# Proteins in colonic mucus of wild-type mice (1 to 379 of 1516)

Mucus was aspirated from the surface of mouse colon tissue kept alive ex vivo in perfusion chambers, then reduced and digested with LysC and trypsin for label-free proteomics. These mice were the controls in a study of TVP23B, a trans-Golgi membrane protein whose loss impairs goblet and Paneth cell function and the O-glycosylation of the gel-forming mucin MUC2.

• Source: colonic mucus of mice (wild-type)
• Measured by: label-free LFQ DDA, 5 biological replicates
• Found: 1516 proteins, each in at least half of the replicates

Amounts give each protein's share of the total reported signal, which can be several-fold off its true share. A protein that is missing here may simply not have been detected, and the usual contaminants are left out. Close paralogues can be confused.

• Clca1 [Q9D7Z6]; 6.4%
• Krt8 [P11679]; 5.9%
• Alb [P07724]; 3.3%
• Actb/Actg1 [P60710]; 2.8%
• H2bc4/H2bc9/H2bc18/… [Q6ZWY9]; 2.3%
• Krt19 [P19001]; 2%
• Muc2 [Q80Z19]; 1.6%
• H4c1 [P62806]; 1.6%
• Hspa8 [P63017]; 1.4%
• Eno1 [P17182]; 1.1%
• H2ax [P27661]; 1%
• Myh9 [Q8VDD5]; 0.99%
• Tpi1 [P17751]; 0.96%
• Aldoa [P05064]; 0.93%
• Eef1a1 [P10126]; 0.93%
• Hspa5 [P20029]; 0.92%
• Gapdh [P16858]; 0.92%
• Txn [P10639]; 0.89%
• Krt20 [Q9D312]; 0.88%
• Ppia [P17742]; 0.88%
• Tkt [P40142]; 0.85%
• H1-2 [P15864]; 0.85%
• Pdia3 [P27773]; 0.79%
• Atp5f1a [Q03265]; 0.77%
• Hsp90ab1 [P11499]; 0.75%
• Prdx1 [P35700]; 0.72%
• H3c2/H3c1 [P84228]; 0.69%
• Pkm [P52480]; 0.68%
• Agr2 [O88312]; 0.65%
• Pgk1 [P09411]; 0.64%
• Calm3/Calm2/Calm1/… [P0DP28]; 0.62%
• Myh14 [Q6URW6]; 0.6%
• Vil1 [Q62468]; 0.57%
• Prdx6 [O08709]; 0.56%
• Actn4 [P57780]; 0.55%
• P4hb [P09103]; 0.53%
• Ezr [P26040]; 0.52%
• S100a6 [P14069]; 0.52%
• Sod1 [P08228]; 0.51%
• Ahnak [E9Q616]; 0.48%
• Lgals3 [P16110]; 0.48%
• Atp1a1 [Q8VDN2]; 0.45%
• Atp5f1b [P56480]; 0.44%
• Plec [Q9QXS1]; 0.43%
• Lgals4 [Q8K419]; 0.4%
• Ywhae [P62259]; 0.4%
• Selenbp1/Selenbp2 [P17563]; 0.4%
• Ywhaz [P63101]; 0.39%
• Lmna [P48678]; 0.39%
• Ldha [P06151]; 0.39%
• Mdh1 [P14152]; 0.36%
• Calr [P14211]; 0.36%
• Ckmt1 [P30275]; 0.34%
• Hsp90b1 [P08113]; 0.34%
• Flnb [Q80X90]; 0.34%
• Hspd1 [P63038]; 0.33%
• Krt18 [P05784]; 0.33%
• Uba52/Rps27a/Ubb/… [P62984]; 0.32%
• Cfl1 [P18760]; 0.3%
• Igha [A0A075B6A3]; 0.29%
• Cmpk1 [Q9DBP5]; 0.29%
• Tf [Q921I1]; 0.28%
• Ca1 [P13634]; 0.28%
• Rrbp1 [Q99PL5]; 0.28%
• Serpinb1a [Q9D154]; 0.27%
• Eef2 [P58252]; 0.27%
• Slc25a5 [P51881]; 0.27%
• Anxa2 [P07356]; 0.26%
• Gpi [P06745]; 0.25%
• H1-3 [P43277]; 0.25%
• Igkc [P01837]; 0.25%
• Sfn [O70456]; 0.25%
• Sptan1 [P16546]; 0.24%
• Pfn1 [P62962]; 0.24%
• Gsto1 [O09131]; 0.23%
• Hnrnpa2b1 [O88569]; 0.23%
• Mdh2 [P08249]; 0.22%
• Cbr1 [P48758]; 0.22%
• Zg16 [Q8K0C5]; 0.22%
• Sh3d21 [Q7TSG5]; 0.21%
• Myl6 [Q60605]; 0.21%
• Tpm3-rs7 [D3Z2H9]; 0.21%
• Taldo1 [Q93092]; 0.21%
• Vcp [Q01853]; 0.21%
• Tagln [P37804]; 0.2%
• Tpm1 [G5E8R2]; 0.2%
• Cap1 [P40124]; 0.19%
• Arhgdia [Q99PT1]; 0.19%
• Ca2 [P00920]; 0.18%
• Hspa9 [P38647]; 0.18%
• Ppib [P24369]; 0.18%
• Pdia4 [P08003]; 0.18%
• Mvp [Q9EQK5]; 0.18%
• Tagln2 [Q9WVA4]; 0.17%
• Rplp2 [P99027]; 0.17%
• Fabp2 [P55050]; 0.16%
• Cdh17 [Q9R100]; 0.16%
• Hsp90aa1 [P07901]; 0.16%
• Sptbn1 [Q62261]; 0.16%
• Rpl6 [P47911]; 0.16%
• Scin [Q60604]; 0.16%
• Rpl13 [P47963]; 0.16%
• H1-5 [P43276]; 0.15%
• Tubb4b [P68372]; 0.15%
• Hspa4 [Q61316]; 0.15%
• Hspe1 [Q64433]; 0.15%
• Nans [Q99J77]; 0.15%
• Uqcrc2 [Q9DB77]; 0.15%
• Gsn [P13020]; 0.15%
• Tmsb4x [P20065]; 0.15%
• Hbb-b1/Hbb-b2 [P02088]; 0.14%
• Akr1a1 [Q9JII6]; 0.14%
• Gstm1 [P10649]; 0.14%
• Dstn [Q9R0P5]; 0.14%
• Rpl7a [P12970]; 0.14%
• Muc13 [P19467]; 0.13%
• Gfpt1 [P47856]; 0.13%
• Pgam1 [Q9DBJ1]; 0.13%
• Gm20390 [E9PZF0]; 0.13%
• Serpina1d [Q00897]; 0.13%
• Cycs [P62897]; 0.13%
• Prdx5 [P99029]; 0.13%
• Iqgap1 [Q9JKF1]; 0.13%
• Wdr1 [O88342]; 0.12%
• Atp1b1 [P14094]; 0.12%
• H1-4 [P43274]; 0.12%
• Idh1 [O88844]; 0.12%
• Prdx2 [Q61171]; 0.12%
• Rps19 [Q9CZX8]; 0.12%
• Rpl4 [Q9D8E6]; 0.12%
• Pdlim1 [O70400]; 0.12%
• Anxa4 [P97429]; 0.12%
• Cox6c [Q9CPQ1]; 0.12%
• Nherf1 [P70441]; 0.12%
• Hmgb1 [P63158]; 0.12%
• Ptma [P26350]; 0.11%
• Gstp1 [P19157]; 0.11%
• Acta1/Actc1/Acta2/… [P68134]; 0.11%
• Ppa1 [Q9D819]; 0.11%
• Prdx4 [O08807]; 0.11%
• Ncl [P09405]; 0.11%
• Dsp [E9Q557]; 0.11%
• Ctnna1 [P26231]; 0.11%
• Rpl5 [P47962]; 0.11%
• Pgd [Q9DCD0]; 0.11%
• Eef1d [P57776]; 0.11%
• Psme1 [P97371]; 0.11%
• Aco2 [Q99KI0]; 0.11%
• Rps3a [P97351]; 0.1%
• Tuba1b/Tuba1c/Tuba1a/… [P05213]; 0.1%
• Coro1b [Q9WUM3]; 0.1%
• Rps4x [P62702]; 0.1%
• Stip1 [Q60864]; 0.1%
• Pdxdc1 [Q99K01]; 0.1%
• Dbi [P31786]; 0.1%
• Pdia6 [Q922R8]; 0.099%
• Iqgap2 [Q3UQ44]; 0.098%
• Aldob [Q91Y97]; 0.098%
• Serpinb6 [Q60854]; 0.096%
• Fkbp4 [P30416]; 0.096%
• Rps6 [P62754]; 0.095%
• Ywhab [Q9CQV8]; 0.093%
• Pigr [O70570]; 0.093%
• Ang4 [Q3TMQ6]; 0.091%
• Pls1 [Q3V0K9]; 0.091%
• Gsr [P47791]; 0.09%
• Cox5a [P12787]; 0.09%
• Hnrnpk [P61979]; 0.089%
• Ywhah [P68510]; 0.089%
• Adh1 [P00329]; 0.088%
• Rps3 [P62908]; 0.088%
• Nucb1 [Q02819]; 0.087%
• Kif5b [Q61768]; 0.087%
• Hnrnpa3 [Q8BG05]; 0.087%
• Ugp2 [Q91ZJ5]; 0.086%
• Misp [Q9D279]; 0.086%
• Lmnb1 [P14733]; 0.086%
• Ran/Rasl2-9 [P62827]; 0.085%
• Tpd52 [Q62393]; 0.085%
• Gmds [Q8K0C9]; 0.085%
• H1-0 [P10922]; 0.085%
• Vdac1 [Q60932]; 0.085%
• Gdi2 [Q61598]; 0.085%
• Klk1 [P15947]; 0.084%
• Ak2 [Q9WTP6]; 0.084%
• Aldh1b1 [Q9CZS1]; 0.084%
• Dync1h1 [Q9JHU4]; 0.084%
• Hnrnpu [Q8VEK3]; 0.083%
• Rps14 [P62264]; 0.082%
• Suclg2 [Q9Z2I8]; 0.082%
• Cct6a [P80317]; 0.082%
• Psma7 [Q9Z2U0]; 0.081%
• Psma1 [Q9R1P4]; 0.081%
• Eif5a/Eif5a2 [P63242]; 0.08%
• Golm1 [Q91XA2]; 0.08%
• Pmm2 [Q9Z2M7]; 0.08%
• Cltc [Q68FD5]; 0.08%
• Ywhag [P61982]; 0.077%
• Rpl11 [Q9CXW4]; 0.077%
• Vcl [Q64727]; 0.077%
• Etfb [Q9DCW4]; 0.077%
• Dpysl2 [O08553]; 0.076%
• Lima1 [Q9ERG0]; 0.076%
• Pabpc1 [P29341]; 0.075%
• Dbt [P53395]; 0.074%
• Aldh1l1 [Q8R0Y6]; 0.074%
• Efhd2 [Q9D8Y0]; 0.073%
• Rack1 [P68040]; 0.072%
• Rps18 [P62270]; 0.072%
• Hnrnpm [Q9D0E1]; 0.072%
• Ugdh [O70475]; 0.071%
• Hnrnpc [Q9Z204]; 0.071%
• Rpl3 [P27659]; 0.071%
• S100a13 [P97352]; 0.071%
• Fasn [P19096]; 0.07%
• Anxa1 [P10107]; 0.07%
• Rps7 [P62082]; 0.07%
• Pebp1 [P70296]; 0.07%
• Hmgb2 [P30681]; 0.069%
• Pdcd6ip [Q9WU78]; 0.069%
• Aldh2 [P47738]; 0.069%
• Rpl24 [Q8BP67]; 0.069%
• Cs [Q9CZU6]; 0.068%
• Vdac2 [Q60930]; 0.068%
• Npm1 [Q61937]; 0.068%
• Atp5f1c [Q91VR2]; 0.067%
• Capzb [P47757]; 0.067%
• Immt [Q8CAQ8]; 0.067%
• Pa2g4 [P50580]; 0.067%
• Cct8 [P42932]; 0.067%
• Mthfd1 [Q922D8]; 0.066%
• Atic [Q9CWJ9]; 0.066%
• Cct2 [P80314]; 0.065%
• Tpm4 [Q6IRU2]; 0.065%
• Serbp1 [Q9CY58]; 0.065%
• Tufm [Q8BFR5]; 0.064%
• Ybx1 [P62960]; 0.064%
• Atp5po [Q9DB20]; 0.064%
• Atp5pd [Q9DCX2]; 0.064%
• Rpl8 [P62918]; 0.064%
• Rps25 [P62852]; 0.063%
• Rps8 [P62242]; 0.063%
• Serpina3k [P07759]; 0.063%
• Pcbp1 [P60335]; 0.063%
• Lasp1 [Q61792]; 0.062%
• Acly [Q91V92]; 0.062%
• Sri [Q6P069]; 0.062%
• Rpl17 [Q9CPR4]; 0.061%
• Hdlbp [Q8VDJ3]; 0.061%
• Acadl [P51174]; 0.061%
• Uba1 [Q02053]; 0.06%
• Myl12b [Q3THE2]; 0.06%
• Rpl29 [P47915]; 0.059%
• Hba [P01942]; 0.059%
• Rpn1 [Q91YQ5]; 0.059%
• Akr1b1 [P45376]; 0.058%
• Rpsa [P14206]; 0.058%
• Rps9 [Q6ZWN5]; 0.058%
• Lad1 [P57016]; 0.058%
• Hadha [Q8BMS1]; 0.058%
• Cct5 [P80316]; 0.058%
• Rpl26 [P61255]; 0.057%
• Rpl18 [P35980]; 0.057%
• Acat1 [Q8QZT1]; 0.057%
• Hyou1 [Q9JKR6]; 0.057%
• Rpl19 [P84099]; 0.057%
• Aimp1 [P31230]; 0.057%
• Atp5pb [Q9CQQ7]; 0.057%
• Nmes1 [Q810Q5]; 0.056%
• Rps16 [P14131]; 0.056%
• Rps11 [P62281]; 0.055%
• Anxa3 [O35639]; 0.055%
• Fh [P97807]; 0.055%
• Ethe1 [Q9DCM0]; 0.055%
• Akr1c13 [Q8VC28]; 0.054%
• Tln1 [P26039]; 0.054%
• Cct3 [P80318]; 0.053%
• Krt7 [Q9DCV7]; 0.053%
• B2m [P01887]; 0.053%
• Tpm3 [D3Z6I8]; 0.053%
• Gne [Q91WG8]; 0.053%
• Uqcrc1 [Q9CZ13]; 0.053%
• Suclg1 [Q9WUM5]; 0.052%
• Eef1g [Q9D8N0]; 0.052%
• Ahcy [P50247]; 0.052%
• Cox4i1 [P19783]; 0.052%
• Cast [P51125]; 0.051%
• Eprs1 [Q8CGC7]; 0.051%
• Arcn1 [Q5XJY5]; 0.051%
• Cdh1 [P09803]; 0.051%
• Sqor [Q9R112]; 0.05%
• Copa [Q8CIE6]; 0.05%
• Arpc1b [Q9WV32]; 0.05%
• Gss [P51855]; 0.05%
• Papss2 [O88428]; 0.05%
• Maoa [Q64133]; 0.049%
• Rpl23a [P62751]; 0.049%
• Phb2 [O35129]; 0.049%
• Eif4a1 [P60843]; 0.049%
• Etfa [Q99LC5]; 0.049%
• Cox5b [P19536]; 0.049%
• Park7 [Q99LX0]; 0.049%
• Uap1 [Q91YN5]; 0.048%
• Ywhaq [P68254]; 0.048%
• Idh3a [Q9D6R2]; 0.048%
• Vasp [P70460]; 0.048%
• Rpl10a [P53026]; 0.048%
• Sh3bgrl3 [Q91VW3]; 0.048%
• Sfpq [Q8VIJ6]; 0.048%
• Acads [Q07417]; 0.047%
• Rpl14 [Q9CR57]; 0.047%
• Hnrnpa1 [P49312]; 0.047%
• Psma6 [Q9QUM9]; 0.047%
• Lta4h [P24527]; 0.047%
• Rpl32 [P62911]; 0.046%
• Ighv1-31 [P01757]; 0.046%
• Lap3 [Q9CPY7]; 0.046%
• Rpl35 [Q6ZWV7]; 0.045%
• Myo6 [Q64331]; 0.045%
• Cct7 [P80313]; 0.044%
• Dld [O08749]; 0.044%
• Ca4 [Q64444]; 0.044%
• Ptbp1 [P17225]; 0.044%
• Bsg [P18572]; 0.044%
• Clca4a [Q6Q473]; 0.043%
• Ddx5 [Q61656]; 0.043%
• Glo1 [Q9CPU0]; 0.043%
• Psma5 [Q9Z2U1]; 0.043%
• Coro1c [Q9WUM4]; 0.042%
• Arpc2 [Q9CVB6]; 0.042%
• Ctnnd1 [P30999]; 0.042%
• Slc25a3 [Q8VEM8]; 0.042%
• Rpl13a [P19253]; 0.042%
• Pygb [Q8CI94]; 0.041%
• Got1 [P05201]; 0.041%
• Wars1 [P32921]; 0.041%
• Glud1 [P26443]; 0.041%
• Cgn [P59242]; 0.041%
• Rab1a [P62821]; 0.041%
• Anp32a [O35381]; 0.041%
• Rpl35a [O55142]; 0.041%
• Pgm2 [Q7TSV4]; 0.041%
• Rpl31 [P62900]; 0.04%
• Canx [P35564]; 0.04%
• Dsg2 [O55111]; 0.04%
• Serpinb5 [P70124]; 0.039%
• Rps20 [P60867]; 0.039%
• Actn1 [Q7TPR4]; 0.039%
• Cltb [Q6IRU5]; 0.039%
• Lmo7 [E9PYI7]; 0.039%
• Myh11 [O08638]; 0.039%
• Map4 [P27546]; 0.038%
• Hadh [Q61425]; 0.038%
• Rpl12 [P35979]; 0.038%
• Sult1b1 [Q9QWG7]; 0.038%
• Chmp4b [Q9D8B3]; 0.038%
• Pycard [Q9EPB4]; 0.038%
• Rpl7 [P14148]; 0.038%
• Tcp1 [P11983]; 0.038%
• Tpt1 [P63028]; 0.038%
• Yars1 [Q91WQ3]; 0.038%
• Cd2ap [Q9JLQ0]; 0.038%
• Ap2m1 [P84091]; 0.037%
• S100a11 [P50543]; 0.037%
• Eppk1 [Q8R0W0]; 0.037%
• Cttn [Q60598]; 0.037%
• Ddah1 [Q9CWS0]; 0.037%
• Rpl15 [Q9CZM2]; 0.037%
• Kars1 [Q99MN1]; 0.037%
• Uqcrb [Q9D855]; 0.037%
• Rpl22 [P67984]; 0.037%
• Got2 [P05202]; 0.036%
• Rpl28 [P41105]; 0.036%
• Capza1 [P47753]; 0.036%
• Tspan8 [Q8R3G9]; 0.036%
• Pfkp [Q9WUA3]; 0.036%
• Twf1 [Q91YR1]; 0.036%
• Bcas1 [Q80YN3]; 0.036%
• Txnrd1 [Q9JMH6]; 0.035%

CLCA1, the most abundant mucus protein here, sits alongside MUC2 and AGR2, an ER protein needed to fold MUC2, as expected for the colonic inner mucus layer. Keratins 8, 19 and 20, histones, villin and glycolytic enzymes reflect epithelial cells shed into the mucus, and albumin indicates some serum-derived protein. Values are each protein's share of the total label-free intensity, not absolute amounts. MUC2 is densely O-glycosylated and yields few tryptic peptides, so label-free intensity likely understates its true abundance.